**Felis catus SELENBP1 Methanethiol oxidase [M3VXE7]**

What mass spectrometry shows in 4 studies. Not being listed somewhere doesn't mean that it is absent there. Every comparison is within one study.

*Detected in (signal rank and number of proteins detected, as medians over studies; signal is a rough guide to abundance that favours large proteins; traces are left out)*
- renal cortex: rank 190 of 2600 (1 study)
- adipose tissue: rank 100 of 350 (1 study)
- renal medulla: rank 290 of 2400 (1 study)
- skeletal muscle: rank 300 of 2100 (1 study)
- connective tissue: rank 310 of 1800 (1 study)
- brain: rank 420 of 1300 (1 study)
- oocytes: rank 2100 of 3200 (1 study)